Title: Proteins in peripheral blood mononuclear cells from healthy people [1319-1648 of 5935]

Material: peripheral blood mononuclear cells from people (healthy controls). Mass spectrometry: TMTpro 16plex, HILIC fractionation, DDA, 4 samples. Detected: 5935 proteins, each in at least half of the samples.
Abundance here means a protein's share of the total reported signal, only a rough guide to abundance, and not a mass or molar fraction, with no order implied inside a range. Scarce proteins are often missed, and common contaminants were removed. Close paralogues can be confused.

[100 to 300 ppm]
Active breakpoint cluster region-related protein (ABR); Short-chain specific acyl-CoA dehydrogenase, mitochondrial (ACADS); Cytoplasmic aconitate hydratase (ACO1); Long-chain-fatty-acid--CoA ligase 4 (ACSL4); Actin-related protein 2 (ACTR2); Adenosine deaminase 2 (ADA2); Glycogen debranching enzyme (AGL); Alkyldihydroxyacetonephosphate synthase, peroxisomal (AGPS); AH receptor-interacting protein (AIP); A-kinase anchor protein 8 (AKAP8); A-kinase anchor protein 9 (AKAP9); Aldehyde dehydrogenase family 16 member A1 (ALDH16A1); Delta-1-pyrroline-5-carboxylate synthase (ALDH18A1).
Delta-1-pyrroline-5-carboxylate dehydrogenase, mitochondrial (ALDH4A1); AMP deaminase 3 (AMPD3); Rabankyrin-5 (ANKFY1); Acidic leucine-rich nuclear phosphoprotein 32 family member B (ANP32B); Acidic leucine-rich nuclear phosphoprotein 32 family member E (ANP32E); DNA dC->dU-editing enzyme APOBEC-3G (APOBEC3G); Amyloid-beta precursor protein (APP); ADP-ribosylation factor GTPase-activating protein 3 (ARFGAP3); Arfaptin-1 (ARFIP1); Arginine and glutamate-rich protein 1 (ARGLU1); Rho GTPase-activating protein 9 (ARHGAP9); Actin-related protein 2/3 complex subunit 3 (ARPC3); Set1/Ash2 histone methyltransferase complex subunit ASH2 (ASH2L).
ATPase inhibitor, mitochondrial (ATP5IF1); Transcriptional regulator ATRX (ATRX); Large proline-rich protein BAG6 (BAG6); Mitotic checkpoint protein BUB3 (BUB3); Complement C3 (C3); Calcium-binding protein 39 (CAB39); Calcium/calmodulin-dependent protein kinase type IV (CAMK4); Caprin-1 (CAPRIN1); Caspase recruitment domain-containing protein 11 (CARD11); Chromobox protein homolog 1 (CBX1); Chromobox protein homolog 5 (CBX5); Coiled-coil domain-containing protein 22 (CCDC22); Cyclin-dependent kinase 11B (CDK11B).
CDKN2A-interacting protein (CDKN2AIP); Chromosome alignment-maintaining phosphoprotein 1 (CHAMP1); Charged multivesicular body protein 4A (CHMP4A); Cysteine and histidine-rich domain-containing protein 1 (CHORDC1); Anamorsin (CIAPIN1); Cold-inducible RNA-binding protein (CIRBP); Clusterin (CLU); 2',3'-cyclic-nucleotide 3'-phosphodiesterase (CNP); Coatomer subunit epsilon (COPE); COP9 signalosome complex subunit 5 (COPS5); Coronin-1B (CORO1B); Cytochrome c oxidase subunit 6C (COX6C); Cytochrome c oxidase subunit 7C, mitochondrial (COX7C).
Carnitine O-palmitoyltransferase 2, mitochondrial (CPT2); Cytokine receptor-like factor 3 (CRLF3); Crooked neck-like protein 1 (CRNKL1); Beta-catenin-like protein 1 (CTNNBL1); Lysosomal protective protein (CTSA); Cathepsin G (CTSG); Cullin-2 (CUL2); Cullin-5 (CUL5); Drebrin (DBN1); L-xylulose reductase (DCXR); Protein diaphanous homolog 2 (DIAPH2); Exosome complex exonuclease RRP44 (DIS3); DnaJ homolog subfamily C member 3 (DNAJC3).
DNA (cytosine-5)-methyltransferase 1 (DNMT1); Dipeptidyl peptidase 9 (DPP9); Thymidylate kinase (DTYMK); Enhancer of mRNA-decapping protein 4 (EDC4); Selenocysteine-specific elongation factor (EEFSEC); EH domain-containing protein 3 (EHD3); Eukaryotic translation initiation factor 3 subunit F (EIF3F); Eukaryotic initiation factor 4A-II (EIF4A2); Emerin (EMD); EMILIN-1 (EMILIN1); Echinoderm microtubule-associated protein-like 2 (EML2); Echinoderm microtubule-associated protein-like 3 (EML3); Endonuclease domain-containing 1 protein (ENDOD1).
Band 4.1-like protein 2 (EPB41L2); Erbin (ERBIN); Erlin-2 (ERLIN2); Exocyst complex component 2 (EXOC2); Exocyst complex component 4 (EXOC4); Exosome complex component 10 (EXOSC10); FAS-associated factor 2 (FAF2); Protein FAM114A2 (FAM114A2); Tyrosine-protein kinase Fes/Fps (FES); FYVE, RhoGEF and PH domain-containing protein 3 (FGD3); FH1/FH2 domain-containing protein 1 (FHOD1); Mitochondrial fission 1 protein (FIS1); RNA-binding protein FUS (FUS).
RNA-binding protein FXR1 (FXR1); Ras GTPase-activating protein-binding protein 1 (G3BP1); Lysosomal alpha-glucosidase (GAA); Polypeptide N-acetylgalactosaminyltransferase 2 (GALNT2); 1,4-alpha-glucan-branching enzyme (GBE1); Glutamine--fructose-6-phosphate aminotransferase [isomerizing] 1 (GFPT1); Gamma-glutamylcyclotransferase (GGCT); Gamma-glutamyl hydrolase (GGH); GRB10-interacting GYF protein 2 (GIGYF2); GTPase IMAP family member 7 (GIMAP7); ARF GTPase-activating protein GIT1 (GIT1); Guanine nucleotide-binding protein G(q) subunit alpha (GNAQ); N-acetylglucosamine-6-sulfatase (GNS).
Aspartate aminotransferase, cytoplasmic (GOT1); Platelet glycoprotein V (GP5); Glutathione peroxidase 1 (GPX1); G protein-coupled receptor kinase 6 (GRK6); Glutathione S-transferase Mu 1 (GSTM1); Glutathione S-transferase Mu 2 (GSTM2); General transcription factor IIF subunit 2 (GTF2F2); GTP-binding protein 1 (GTPBP1); Granzyme A (GZMA); Histone H1.0 (H1-0); GDH/6PGL endoplasmic bifunctional protein (H6PD); Huntingtin-interacting protein 1-related protein (HIP1R); Signal peptide peptidase (HM13).
Haptoglobin (HP); Very-long-chain 3-oxoacyl-CoA reductase (HSD17B12); Intercellular adhesion molecule 3 (ICAM3); Insulin-degrading enzyme (IDE); Isocitrate dehydrogenase [NAD] subunit beta, mitochondrial (IDH3B); Immunoglobulin heavy constant alpha 1 (IGHA1); Protein Red (IK); Zinc finger protein Aiolos (IKZF3); Phosphatidylinositol 3,4,5-trisphosphate 5-phosphatase 2 (INPPL1); Importin-7 (IPO7); Inosine triphosphate pyrophosphatase (ITPA); Jupiter microtubule associated homolog 1 (JPT1); Voltage-gated potassium channel subunit beta-2 (KCNAB2).
Lysine-specific demethylase 3B (KDM3B); Kinesin-like protein KIF13B (KIF13B); Importin subunit alpha-4 (KPNA3); Protein KRI1 homolog (KRI1); Lysosome-associated membrane glycoprotein 1 (LAMP1); DNA ligase 3 (LIG3); LIM and senescent cell antigen-like-containing domain protein 1 (LIMS1); Endoplasmic reticulum junction formation protein lunapark (LNPK); Leucine-rich repeat and calponin homology domain-containing protein 4 (LRCH4); Alpha-2-macroglobulin receptor-associated protein (LRPAP1); Leucine-rich repeat flightless-interacting protein 2 (LRRFIP2); Leucine-rich repeat serine/threonine-protein kinase 2 (LRRK2); Protein LSM14 homolog A (LSM14A).
Lysosomal-trafficking regulator (LYST); Lysozyme C (LYZ); Dual specificity mitogen-activated protein kinase kinase 3 (MAP2K3); Mitogen-activated protein kinase kinase kinase kinase 4 (MAP4K4); MAP kinase-activated protein kinase 2 (MAPKAPK2); Methyl-CpG-binding domain protein 2 (MBD2); Muscleblind-like protein 1 (MBNL1); Methylcrotonoyl-CoA carboxylase subunit alpha, mitochondrial (MCCC1); DNA replication licensing factor MCM6 (MCM6); Mixed lineage kinase domain-like protein (MLKL); B-lymphocyte antigen CD20 (MS4A1); Serine/threonine-protein kinase mTOR (MTOR); Interferon-induced GTP-binding protein Mx2 (MX2).
Myb-binding protein 1A (MYBBP1A); NAD kinase 2, mitochondrial (NADK2); Neutral cholesterol ester hydrolase 1 (NCEH1); Neutrophil cytosol factor 4 (NCF4); Nuclear receptor corepressor 1 (NCOR1); NADH dehydrogenase [ubiquinone] 1 alpha subcomplex subunit 10, mitochondrial (NDUFA10); NADH dehydrogenase [ubiquinone] 1 alpha subcomplex subunit 9, mitochondrial (NDUFA9); NADH dehydrogenase [ubiquinone] iron-sulfur protein 3, mitochondrial (NDUFS3); Magnesium-dependent phosphatase 1 (NEDD8-MDP1); Nexilin (NEXN); NPC intracellular cholesterol transporter 2 (NPC2); Nuclear protein localization protein 4 homolog (NPLOC4); Nardilysin (NRDC).
Cytosolic 5'-nucleotidase 3A (NT5C3A); 5'-nucleotidase domain-containing protein 1 (NT5DC1); Cleavage and polyadenylation specificity factor subunit 5 (NUDT21); ADP-sugar pyrophosphatase (NUDT5); Nuclear pore complex protein Nup88 (NUP88); Nuclear RNA export factor 1 (NXF1); Polyadenylate-binding protein 2 (PABPN1/BCL2L2); RNA polymerase II-associated factor 1 homolog (PAF1); Phosphoprotein associated with glycosphingolipid-enriched microdomains 1 (PAG1); Poly(A) polymerase alpha (PAPOLA); Bifunctional 3'-phosphoadenosine 5'-phosphosulfate synthase 1 (PAPSS1); Protein PBDC1 (PBDC1); Propionyl-CoA carboxylase alpha chain, mitochondrial (PCCA).
Programmed cell death protein 10 (PDCD10); Programmed cell death protein 5 (PDCD5); Pyruvate dehydrogenase E1 component subunit alpha, somatic form, mitochondrial (PDHA1); PDZ and LIM domain protein 2 (PDLIM2); PDZ and LIM domain protein 5 (PDLIM5); Phosphoribosylformylglycinamidine synthase (PFAS); Phosphatidylinositol 4-kinase alpha (PI4KA); Phosphatidylinositol-binding clathrin assembly protein (PICALM); Phosphatidylinositol 4,5-bisphosphate 3-kinase catalytic subunit delta isoform (PIK3CD); Phosphatidylinositol 5-phosphate 4-kinase type-2 beta (PIP4K2B); Phosphatidylinositol transfer protein alpha isoform (PITPNA); Pleiotropic regulator 1 (PLRG1); Plexin-B2 (PLXNB2).
Patatin-like phospholipase domain-containing protein 6 (PNPLA6); Polyribonucleotide nucleotidyltransferase 1, mitochondrial (PNPT1); Periostin (POSTN); Peptidyl-prolyl cis-trans isomerase D (PPID); Peptidyl-prolyl cis-trans isomerase E (PPIE); Protein phosphatase 1B (PPM1B); Serine/threonine-protein phosphatase 6 regulatory subunit 1 (PPP6R1); Serine/threonine-protein phosphatase 6 regulatory subunit 3 (PPP6R3); Polyglutamine-binding protein 1 (PQBP1); Proline-rich protein PRCC (PRCC); Peroxiredoxin-5, mitochondrial (PRDX5); 5'-AMP-activated protein kinase subunit gamma-1 (PRKAG1); U4/U6 small nuclear ribonucleoprotein Prp31 (PRPF31).
Ribose-phosphate pyrophosphokinase 2 (PRPS2); Proteasome subunit alpha type-2 (PSMA2); 26S proteasome regulatory subunit 6A (PSMC3); 26S proteasome non-ATPase regulatory subunit 5 (PSMD5); 26S proteasome non-ATPase regulatory subunit 7 (PSMD7); Proline-serine-threonine phosphatase-interacting protein 1 (PSTPIP1); Prostaglandin E synthase 2 (PTGES2); Tyrosine-protein phosphatase non-receptor type 23 (PTPN23); Rab11 family-interacting protein 1 (RAB11FIP1); Ras-related protein Rab-1B (RAB1B); Ras-related protein Rab-32 (RAB32); Ras GTPase-activating protein 2 (RASA2); RNA-binding protein 10 (RBM10).
RNA-binding protein 15 (RBM15); RNA-binding protein 4 (RBM4); RNA-binding protein 6 (RBM6); Reticulocalbin-2 (RCN2); Transcription factor p65 (RELA); Raftlin (RFTN1); Ribonuclease H2 subunit B (RNASEH2B); Ribonuclease T2 (RNASET2); mRNA cap guanine-N(7) methyltransferase (RNMT); Large ribosomal subunit protein eL21 (RPL21); Large ribosomal subunit protein eL22 (RPL22); Large ribosomal subunit protein uL14 (RPL23); Large ribosomal subunit protein eL29 (RPL29).
Large ribosomal subunit protein eL31 (RPL31); Large ribosomal subunit protein eL32 (RPL32); Large ribosomal subunit protein uL29 (RPL35); Large ribosomal subunit protein eL33 (RPL35A); Large ribosomal subunit protein eL42 (RPL36A); Large ribosomal subunit protein eL37 (RPL37); Regulation of nuclear pre-mRNA domain-containing protein 1B (RPRD1B); Small ribosomal subunit protein uS8 (RPS15A); Ribosomal protein S6 kinase alpha-4 (RPS6KA4); RNA polymerase-associated protein RTF1 homolog (RTF1); Protein S100-A10 (S100A10); SAM and SH3 domain-containing protein 3 (SASH3); Myotubularin-related protein 5 (SBF1).
SR-related and CTD-associated factor 4 (SCAF4); Secretory carrier-associated membrane protein 2 (SCAMP2); Secretory carrier-associated membrane protein 3 (SCAMP3); Retinoid-inducible serine carboxypeptidase (SCPEP1); SCY1-like protein 2 (SCYL2); Protein transport protein Sec61 subunit alpha isoform 1 (SEC61A1/SEC61A2); Splicing factor 3A subunit 2 (SF3A2); Splicing factor 3B subunit 4 (SF3B4); Sideroflexin-3 (SFXN3); Endophilin-B1 (SH3GLB1); Superkiller complex protein 8 (SKIC8); Tricarboxylate transport protein, mitochondrial (SLC25A1); Electrogenic aspartate/glutamate antiporter SLC25A12, mitochondrial (SLC25A12).
Mitochondrial carnitine/acylcarnitine carrier protein (SLC25A20); Solute carrier family 2, facilitated glucose transporter member 3 (SLC2A3/SLC2A14); Stromal membrane-associated protein 2 (SMAP2); SWI/SNF complex subunit SMARCC1 (SMARCC1); SWI/SNF-related matrix-associated actin-dependent regulator of chromatin subfamily E member 1 (SMARCE1); U2 small nuclear ribonucleoprotein B'' (SNRPB2); SNW domain-containing protein 1 (SNW1); Sorting nexin-3 (SNX3); Leukosialin (SPN); Spectrin beta chain, erythrocytic (SPTB); Proto-oncogene tyrosine-protein kinase Src (SRC); Signal recognition particle subunit SRP54 (SRP54); Signal recognition particle receptor subunit alpha (SRPRA).
Serine/arginine repetitive matrix protein 1 (SRRM1); Signal transducer and activator of transcription 6 (STAT6); Succinate--CoA ligase [ADP/GDP-forming] subunit alpha, mitochondrial (SUCLG1); Protein SGT1 homolog (SUGT1); Sulfotransferase 1A1 (SULT1A1/SULT1A2); Synaptojanin-2-binding protein (SYNJ2BP); Synergin gamma (SYNRG); Synaptotagmin-like protein 1 (SYTL1); TBC1 domain family member 15 (TBC1D15); TBC1 domain family member 5 (TBC1D5); TBC1 domain family member 9B (TBC1D9B); Serine/threonine-protein kinase TBK1 (TBK1); V-type proton ATPase 116 kDa subunit a 3 (TCIRG1).
Tight junction protein 2 (TJP2); Triokinase/FMN cyclase (TKFC); Transmembrane 9 superfamily member 3 (TM9SF3); Protein disulfide-isomerase TMX3 (TMX3); TP53-binding protein 1 (TP53BP1); Tropomyosin beta chain (TPM2); Transformer-2 protein homolog beta (TRA2B); Trafficking protein particle complex subunit 8 (TRAPPC8); Telomerase RNA component interacting RNase (TRIR); Transformation/transcription domain-associated protein (TRRAP); Translocator protein (TSPO); Tubulin--tyrosine ligase-like protein 12 (TTLL12); Protein tweety homolog 2 (TTYH2).
Thioredoxin reductase 1, cytoplasmic (TXNRD1); NEDD8-activating enzyme E1 catalytic subunit (UBA3); Ubiquitin-associated protein 2-like (UBAP2L); Ubiquitin-protein ligase E3A (UBE3A); UBX domain-containing protein 4 (UBXN4); Cytochrome b-c1 complex subunit 1, mitochondrial (UQCRC1); Ubiquitin carboxyl-terminal hydrolase 10 (USP10); Ubiquitin carboxyl-terminal hydrolase 4 (USP4); Vesicle-associated membrane protein-associated protein A (VAPA); Vesicle-associated membrane protein-associated protein B/C (VAPB); Synaptic vesicle membrane protein VAT-1 homolog (VAT1); Prefoldin subunit 3 (VBP1); Versican core protein (VCAN).
Deubiquitinating protein VCPIP1 (VCPIP1); Vacuolar protein sorting-associated protein 11 homolog (VPS11); Vacuolar protein sorting-associated protein 18 homolog (VPS18); Vacuolar protein sorting-associated protein 26A (VPS26A); Vacuolar protein sorting-associated protein 26B (VPS26B); Vacuolar protein sorting-associated protein 29 (VPS29); VPS35 endosomal protein-sorting factor-like (VPS35L); von Willebrand factor A domain-containing protein 8 (VWA8); Actin-binding protein WASF2 (WASF2); WASH complex subunit 5 (WASHC5); WW domain-binding protein 2 (WBP2); WD repeat-containing protein 37 (WDR37); 5'-3' exoribonuclease 1 (XRN1).
YTH domain-containing family protein 3 (YTHDF3); Zinc finger CCCH domain-containing protein 11A (ZC3H11A/ZC3H11C/ZC3H11B); Zinc finger CCHC domain-containing protein 8 (ZCCHC8); Zinc finger RNA-binding protein (ZFR); Zinc finger protein 512 (ZNF512).